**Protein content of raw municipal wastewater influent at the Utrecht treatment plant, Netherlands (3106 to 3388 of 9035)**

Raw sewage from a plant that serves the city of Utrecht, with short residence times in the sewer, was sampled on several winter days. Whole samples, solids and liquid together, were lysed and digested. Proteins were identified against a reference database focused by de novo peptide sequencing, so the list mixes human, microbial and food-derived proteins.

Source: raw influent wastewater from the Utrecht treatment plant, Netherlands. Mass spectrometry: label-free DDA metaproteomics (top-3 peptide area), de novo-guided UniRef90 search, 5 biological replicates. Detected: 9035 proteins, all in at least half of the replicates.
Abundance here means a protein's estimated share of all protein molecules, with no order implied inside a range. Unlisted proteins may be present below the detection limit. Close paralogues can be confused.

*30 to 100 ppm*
Gene or accession	Protein name	Matched species
A0A0K9NDD9	Flagellin	
A0A0U1KM63	Glyceraldehyde-3-phosphate dehydrogenase	
A0A0W7TZN9	Small ribosomal subunit protein uS12	
A0A1C5QTY1	Formate--tetrahydrofolate ligase	
A0A1C5WPN3	Aldehyde-alcohol dehydrogenase	
A0A1I7I3J6	Rubrerythrin	
A0A1K1MV27	Fumarate hydratase class I	
A0A1N7CG25	Small ribosomal subunit protein uS12	
A0A1U9JJ22	Tellurite resistance protein TerB	
A0A1U9JNM6	Adenosylhomocysteinase	
A0A1U9JQG0	Calcium-binding protein	
A0A1Y3CYP2	OmpA-like domain-containing protein	
A0A1Y4HH99	Phosphoglucomutase	
A0A1Y4I0X5	Peptidyl-prolyl cis-trans isomerase	
A0A1Z8V7R2	Chaperonin GroEL	
A0A2G6R3R9	Adenylosuccinate lyase	
A0A2G6R4U9	Cold-shock protein	
A0A2U0STC4	Putative porin	
A0A352RL30	BMP family ABC transporter substrate-binding protein	
A0A373KBW1	Phosphoenolpyruvate carboxykinase (ATP)	
A0A3P1Z969	Enolase	
A0A414TFU2	Uncharacterized protein	
A0A414TVZ6	TonB-dependent receptor	
A0A415ISA0	AraC family transcriptional regulator	
A0A494TFM3	Carboxyl-terminal protease family protein	
A0A564W167	Xylulose-5-phosphate/fructose-6-phosphate phosphoketolase	
A0A5C7QTZ0	Large ribosomal subunit protein bL17	
A0A5C7QU00	Large ribosomal subunit protein uL18	
A0A5C7R111	Extracellular solute-binding protein	
A0A6N8H1Q5		
A0A7W4HH73	DNA-directed RNA polymerase subunit beta	
A0A7Y0BJG1	60 kDa chaperonin	
A0A7Y5MWQ6	Bifunctional 4-hydroxy-2-oxoglutarate aldolase/2-dehydro-3-deoxy-phosphogluconate aldolase	
A0A7Y8Q6H1	Aldehyde dehydrogenase family protein	
A0A924Q0S7	Co-chaperonin GroES	
A0A939VIJ6	DUF4301 family protein	
A0A974YWT2	Polyribonucleotide nucleotidyltransferase	
A0A975HZZ0	Branched-chain amino acid ABC transporter substrate-binding protein	
A0A9D5STE9	Pyruvate phosphate dikinase	
A0A9D9RR09	ABC transporter substrate-binding protein	
A0AAE5LC98	Uncharacterized protein	
A9J31_01950	DEAD/DEAH box helicase	Acinetobacter gandensis
ackA	Acetate kinase	Aliarcobacter cryaerophilus
acpP	Acyl carrier protein	Flavobacterium johnsoniae
ACRYA_0279	(3S)-malyl-CoA thioesterase	Aliarcobacter cryaerophilus
ALIPUT_02354	Tetratricopeptide repeat protein	Alistipes putredinis
AOC03_09620	Porin	Psychrobacter urativorans
atpA	ATP synthase subunit alpha	Psychrobacter arcticus
atpD	ATP synthase subunit beta	Cloacibacterium normanense
atpD2	ATP synthase subunit beta 2	Photobacterium profundum
B0174_03185	Catalase	Arcobacter caeni
B7SLJ1	Pis v 5.0101 allergen 11S globulin precusor	Pistacia vera
BDD18_0283	OOP family OmpA-OmpF porin	Acidovorax temperans
BHV80_18995	SusD/RagB family nutrient-binding outer membrane lipoprotein	Phocaeicola vulgatus
BJI46_10525	Aspartokinase	Acinetobacter qingfengensis
BvMPK_0814	DUF4988 domain-containing protein	Phocaeicola vulgatus
C3729_09685	Tetratricopeptide repeat family protein	Cloacibacterium normanense
C7C56_012885	OmpA family protein	Massilia glaciei
C8P67_10995	TonB-linked SusC/RagA family outer membrane protein	Flavobacterium aquicola
catA	catechol 1 2-dioxygenase	Acinetobacter terrae
CCDG5_0923	Probable zinc-binding domain-containing protein	[Clostridium] cellulosi
CFT61_12425	OmpH family outer membrane protein	Segatella copri
CJ668_06290	Major outer membrane protein	Aliarcobacter cryaerophilus
CJ670_02605	Translocation protein TolB	Aliarcobacter cryaerophilus
CJ671_02400	Periplasmic heavy metal sensor	Aliarcobacter cryaerophilus
CJ673_02395	phosphoribosylaminoimidazolesuccinocarboxamide synthase	Aliarcobacter cryaerophilus
CJ673_07090	Periplasmic heavy metal sensor	Aliarcobacter cryaerophilus
CP960_01955	Large ribosomal subunit protein uL3	Malaciobacter halophilus
CRV07_04605	adenosylhomocysteine nucleosidase	Halarcobacter ebronensis
CRV07_13700	Peroxidase	Halarcobacter ebronensis
cspB_2	Cold shock protein CspB	Clostridium tepidiprofundi
CU320_08405	Aspartokinase	Acinetobacter pseudolwoffii
D7IZR5	Outer membrane protein beta-barrel domain-containing protein	
D7V32_01150	Glyceraldehyde-3-phosphate dehydrogenase	Acinetobacter tianfuensis
DKB62_11315	Outer membrane insertion signal	Megasphaera stantonii
DW001_12685	Flagellin	Agathobacter rectalis
DW043_04840	Starch-binding associating with outer membrane	Phocaeicola vulgatus
DW105_06365	DUF4988 domain-containing protein	Phocaeicola vulgatus
DW193_14730	DUF4988 domain-containing protein	Phocaeicola vulgatus
DWW27_01420	DUF4988 domain-containing protein	Phocaeicola vulgatus
DWW27_10060	SusD/RagB family nutrient-binding outer membrane lipoprotein	Phocaeicola vulgatus
DWX04_01910	DUF4988 domain-containing protein	Phocaeicola vulgatus
DWY11_03150	RagB/SusD family nutrient uptake outer membrane protein	Segatella copri
DWY11_12205	TonB-dependent receptor	Segatella copri
E4186_10660	Long-chain fatty acid transporter	Aeromonas media
E5V828	RagB/SusD family nutrient uptake outer membrane protein	
E5VAL3	AraC family transcription regulator	
E7272_06490	ABC transporter substrate-binding protein	Pseudobutyrivibrio ruminis
EDD66_10849	Pyruvate phosphate dikinase	Mobilisporobacter senegalensis
eno	Enolase	Pseudooceanicola nanhaiensis
eno	Enolase	Riemerella anatipestifer
EXN75_02925	YtxH domain-containing protein	Segatella hominis
F4BR52	Large ribosomal subunit protein uL22	
F7JKH2	PTS glucose transporter subunit IIBC	
F7K440	Flagellin	
F7V4S8	Large ribosomal subunit protein uL23	
F900_01724	DUF11 domain-containing protein	Acinetobacter modestus
F960_03136	CSD domain-containing protein	Acinetobacter gerneri
F964_03146	TerD domain-containing protein	Acinetobacter guillouiae
fba	Fructose-1 6-bisphosphate aldolase	Acinetobacter baumannii
fhs	Formate--tetrahydrofolate ligase	[Clostridium] aminophilum
FLB_16440	RRM domain-containing protein	Flavobacterium succinicans
fusA	Elongation factor G	Trichococcus ilyis
fusA	Elongation factor G	Salmonella arizonae
gapA	Glyceraldehyde-3-phosphate dehydrogenase	Thauera terpenica
GAY17_00345	DUF4988 domain-containing protein	Phocaeicola vulgatus
GCWU000342_00892	Glutamate dehydrogenase	Shuttleworthella satelles
glcB	Malate synthase G	Psychrobacter arcticus
glgP	Alpha-glucan phosphorylases family protein	Cloacibacterium normanense
glyA	Serine hydroxymethyltransferase	Bacteroides thetaiotaomicron
gndA	6-phosphogluconate dehydrogenase decarboxylating	Trichococcus shcherbakoviae
H2G017	Small ribosomal subunit protein uS19	
H8790_11050	Acetyl-CoA acetyltransferase	Oscillibacter hominis
hcp	Hydroxylamine reductase	Senegalia massiliensis
HMPREF1058_01731	DUF4988 domain-containing protein	Phocaeicola vulgatus
HMPREF1061_01326	SusC/RagA family TonB-linked outer membrane protein	Bacteroides caccae
HMPREF1064_02458	DUF3869 domain-containing protein	Phocaeicola dorei
HMPREF1534_03679	Cell surface protein	Phocaeicola massiliensis
HMPREF9447_04711	Phosphoglucomutase	Bacteroides oleiciplenus
HMPREF9474_02741	ABC transporter domain-containing protein	Clostridium symbiosum
HOO34_02135	Major outer membrane protein	Aliarcobacter cryaerophilus
ilvC	Ketol-acid reductoisomerase (NADP(+))	Aeromonas hydrophila
infB	Translation initiation factor IF-2	Aeromonas hydrophila
ispH	4-hydroxy-3-methylbut-2-enyl diphosphate reductase	Veillonella parvula
JEQ12_012390	Uromodulin	Ovis aries
JEQ12_014354	IF rod domain-containing protein	Ovis aries
KK1_050644	50S ribosomal protein L1	Cajanus cajan
L195_g026910	ATP synthase subunit alpha	Trifolium pratense
LCN1	Lipocalin-1	Homo sapiens
LOC105171779	11S globulin	Sesamum indicum
LOC106780193	Beta-conglycinin beta chain-like isoform X1	Vigna radiata
M099_2385	Starch-binding associating with outer membrane family protein	Phocaeicola vulgatus
mah	Major adhesion protein	Aeromonas hydrophila
mop_2	Aldehyde oxidoreductase	Blautia wexlerae
N8NV01	Outer membrane efflux protein BepC	
N9LP39	DUF11 domain-containing protein	
nifJ	Pyruvate:ferredoxin oxidoreductase	Senegalia massiliensis
oprI	OprI protein	Pseudomonas fluorescens
paaH	3-hydroxyacyl-CoA dehydrogenase signature	Anaerobutyricum hallii
pat1-k1	Patatin-05	Solanum tuberosum
pflB	Formate acetyltransferase	Jeotgalibaca dankookensis
pflB	Formate acetyltransferase	Fusicatenibacter saccharivorans
porA	Pyruvate:ferredoxin oxidoreductase	Blautia wexlerae
PREVCOP_04210	Phosphoglucomutase/phosphomannomutase alpha/beta/alpha domain II	Segatella copri
PS880_03445	Major outer membrane lipoprotein	Pseudomonas fluorescens
Psyc_0251	DUF2382 domain-containing protein	Psychrobacter arcticus
ptsG	EIICBA-Glc	Agathobacter rectalis
ptsG_2	EIICBA-Glc	Faecalibacterium prausnitzii
ptsP	Phosphoenolpyruvate-protein phosphotransferase	Trichococcus shcherbakoviae
purA	Adenylosuccinate synthetase	Arcobacter cloacae
R5VDM0	Carbohydrate ABC transporter substrate-binding protein CUT1 family (TC 3.A.1.1.-)	
R5XIB0	Glutamate dehydrogenase	
R6DCW3	Alcohol dehydrogenase iron-type/glycerol dehydrogenase GldA domain-containing protein	
R6PUF3	Large ribosomal subunit protein uL23	
R7D6S5	Elongation factor Tu	
R7LDV7	Triosephosphate isomerase	
rbr3A	NADH peroxidase	Roseburia intestinalis
RETN	Resistin	Homo sapiens
rhaA	L-rhamnose isomerase	Candidatus Bacteroides merdavium
RHOM_00665	Flagellin	Roseburia hominis
ric	Iron-sulfur cluster repair di-iron protein	Cloacibacterium normanense
RP29_14185	Membrane protein	Acidovorax temperans
rplA	Large ribosomal subunit protein uL1	Pseudothauera nasutitermitis
rplA	Large ribosomal subunit protein uL1	Polaromonas sp.
rplB	Large ribosomal subunit protein uL2	Peribacillus muralis
rplC	Large ribosomal subunit protein uL3	Candidatus Profftia tarda
rplD	Large ribosomal subunit protein uL4	Agathobacter rectalis
rplL	Large ribosomal subunit protein bL12	Halovulum marinum
rplM	Large ribosomal subunit protein uL13	Cloacibacterium normanense
rplO	Large ribosomal subunit protein uL15	Pseudomonas fluvialis
rplO	LSU ribosomal protein L15p (L27Ae)	Metapseudomonas furukawaii
rplP	Large ribosomal subunit protein uL16	Verminephrobacter eiseniae
rplQ	Large ribosomal subunit protein bL17	Tolumonas osonensis
rplR	Large ribosomal subunit protein uL18	Tolumonas auensis
rplS	Large ribosomal subunit protein bL19	Arcobacter caeni
rplU	Large ribosomal subunit protein bL21	Roseburia intestinalis
rplV	Large ribosomal subunit protein uL22	Subdoligranulum variabile
rpoC	DNA-directed RNA polymerase subunit beta'	Poseidonibacter parvus
rpsA	30S ribosomal protein S1	Trichococcus flocculiformis
rpsC	Small ribosomal subunit protein uS3	Psychrobacter arcticus
rpsD	Small ribosomal subunit protein uS4	Trichococcus ilyis
rpsE	Small ribosomal subunit protein uS5	Phocaeicola vulgatus
rpsG	Small ribosomal subunit protein uS7	Halarcobacter anaerophilus
rpsH	Small ribosomal subunit protein uS8	Brachymonas denitrificans
rpsL	Small ribosomal subunit protein uS12	Aeromonas hydrophila
rpsS	Small ribosomal subunit protein uS19	Tolumonas auensis
rsfS	Ribosomal silencing factor RsfS	Arcobacter acticola
RU08_10600	Lipoprotein	Pseudomonas fulva
SAMN02745977_01349	Phosphate-binding protein PstS	Brachymonas denitrificans
SAMN05443549_101234	RNA recognition motif. (A.k.a. RRM RBD or RNP domain)	Flavobacterium fluvii
SAMN05444405_103204	Transcriptional regulator AraC family	Bacteroides luti
sodB	Superoxide dismutase	Bacteroides uniformis
sucD	Succinate--CoA ligase	Aeromonas cavernicola
sugC_1	ABC transporter ATP-binding component	Bifidobacterium longum
susC_7	Carboxypeptidase regulatory-like domain protein	Phocaeicola vulgatus
tal	Transaldolase	Bifidobacterium adolescentis
TCEL_01566	Pyruvate:ferredoxin oxidoreductase	Thermobrachium celere
Tci_000491	Elongation factor G mitochondrial	Tanacetum cinerariifolium
tuf	Elongation factor Tu	Hankyongella ginsenosidimutans
tufB	Elongation factor Tu	Candidatus Tachikawaea gelatinosa
UniRef100_UPI00036FC82F	porin	
UniRef100_UPI00046636A9	50S ribosomal protein L18	
UniRef100_UPI00082FF312	major outer membrane protein	
UniRef100_UPI0009FD4F9D	30S ribosomal protein S12	
UniRef100_UPI000D01940B	flagellin	
UniRef100_UPI0011192747	maltose/maltodextrin ABC transporter substrate-binding protein MalE	
UniRef100_UPI0013C6D441	ribose ABC transporter substrate-binding protein RbsB	
UniRef100_UPI0013CC7D8C	ribose ABC transporter substrate-binding protein RbsB	
UniRef100_UPI00155DEE35	hypothetical protein	
UniRef100_UPI0015DE5EA0	pyruvate kinase PykF	
UniRef100_UPI00189A4329	SusD/RagB family nutrient-binding outer membrane lipoprotein	
UniRef100_UPI00189EE463	PL29 family lyase N-terminal domain-containing protein	
UniRef100_UPI001C2290D7	SusD/RagB family nutrient-binding outer membrane lipoprotein	
UniRef100_UPI001C2401B4	DUF4988 domain-containing protein	
UniRef100_UPI001C3835BC	SusD/RagB family nutrient-binding outer membrane lipoprotein	
UniRef100_UPI001D069E44	DUF4988 domain-containing protein	
UniRef100_UPI001F318C7B	SusD/RagB family nutrient-binding outer membrane lipoprotein	
UniRef100_UPI001F3A32DC	hypothetical protein	
UniRef100_UPI001F43FB61	SusD/RagB family nutrient-binding outer membrane lipoprotein	
UniRef100_UPI0021B43337	major outer membrane protein	
UniRef100_UPI0021B6D6D0	major outer membrane protein	
UniRef100_UPI0022E2E280	hypothetical protein	
UniRef100_UPI00258B022E	porin family protein	
UniRef100_UPI00259D8750	ribose ABC transporter substrate-binding protein RbsB	
UniRef100_UPI00293115A8	50S ribosomal protein L18	
UniRef100_UPI0029BD25AF	dihydrolipoyllysine-residue acetyltransferase	
UniRef100_UPI002AAC1D11	BT_3928 family protein	
UniRef90_UPI00004508C8	Von Ebner's gland protein	
UniRef90_UPI0001BEF2DA	Fab 537-10D heavy chain	
UniRef90_UPI00082FF312	major outer membrane protein	
UniRef90_UPI0009866988	bifunctional aconitate hydratase 2/2-methylisocitrate dehydratase	
UniRef90_UPI000D046254	helix-turn-helix domain-containing protein	
UniRef90_UPI0012DF09ED	hypothetical protein	
UniRef90_UPI0013D19D5D	Lpp/OprI family alanine-zipper lipoprotein	
UniRef90_UPI00145F7013	hypothetical protein	
UniRef90_UPI0015569924	30S ribosomal protein S19	
UniRef90_UPI0015D260FE	DUF11 domain-containing protein	
UniRef90_UPI00165DABDD	transferrin-binding protein-like solute binding protein	
UniRef90_UPI0018E7375C	porin	
UniRef90_UPI00191A4C41	YadA-like family protein	
UniRef90_UPI00191B441D	DUF2147 domain-containing protein	
UniRef90_UPI001B46B4C0	50S ribosomal protein L11	
UniRef90_UPI001C04A0C2	50S ribosomal protein L5	
UniRef90_UPI001C5FF26F	phosphoenolpyruvate carboxykinase (ATP)	
UniRef90_UPI001C95DEAB	SEC10/PgrA surface exclusion domain-containing protein	
UniRef90_UPI001D0298CD	leucyl aminopeptidase	
UniRef90_UPI001DA43804	4-hydroxy-3-methylbut-2-enyl diphosphate reductase	
UniRef90_UPI001F1F5507	bifunctional aconitate hydratase 2/2-methylisocitrate dehydratase	
UniRef90_UPI001FB0701A	lipocalin-1 isoform X1	
UniRef90_UPI001FFC40B4	DUF4214 domain-containing protein	
UniRef90_UPI0020957BA2	hypothetical protein	
UniRef90_UPI00209EEDB1	trimeric porin PorB	
UniRef90_UPI0020C7036A	OmpA family protein	
UniRef90_UPI0021B17605	major outer membrane protein	
UniRef90_UPI0021B43337	major outer membrane protein	
UniRef90_UPI0021B6D6D0	major outer membrane protein	
UniRef90_UPI0021D28A5C	flagellin	
UniRef90_UPI0021F1F8EF	heat resistance protein YfdX1	
UniRef90_UPI0022B94476	aspartate kinase	
UniRef90_UPI0023533BAF	ACT domain-containing protein	
UniRef90_UPI0023EBE4A5	TonB-dependent receptor	
UniRef90_UPI0023F44632	phospho-sugar mutase	
UniRef90_UPI002590B6EB	hypothetical protein	
UniRef90_UPI002592B616	S1 RNA-binding domain-containing protein	
UniRef90_UPI00259C9D7B	MotA/TolQ/ExbB proton channel family protein	
UniRef90_UPI0025A4AB93	helix-turn-helix domain-containing protein	
UniRef90_UPI0025AB0686	malate dehydrogenase	
UniRef90_UPI0025B73FCD	hypothetical protein	
UniRef90_UPI0025BE23BF	porin	
UniRef90_UPI0025D3E376	porin	
UniRef90_UPI0025DA0AB2	SusC/RagA family TonB-linked outer membrane protein	
UniRef90_UPI00261A7985	50S ribosomal protein L21	
UniRef90_UPI00262520C5	TIGR01841 family phasin	
UniRef90_UPI002648D7C2	DNA-directed RNA polymerase subunit beta	
UniRef90_UPI00272FEC32	bifunctional aconitate hydratase 2/2-methylisocitrate dehydratase	
UniRef90_UPI00287411DE	major outer membrane protein	
UniRef90_UPI00288153F3	porin	
UniRef90_UPI002AAB33C9	TonB-dependent receptor	
UniRef90_UPI002AAC1D11	BT_3928 family protein	
UniRef90_UPI002D1F196C	aspartate kinase	
UniRef90_UPI002FC6F405	SEC10/PgrA surface exclusion domain-containing protein	
UniRef90_UPI002FC9E45A	type I secretion protein	
VIC01_00596	SusD/RagB family nutrient-binding outer membrane lipoprotein	Phocaeicola vulgatus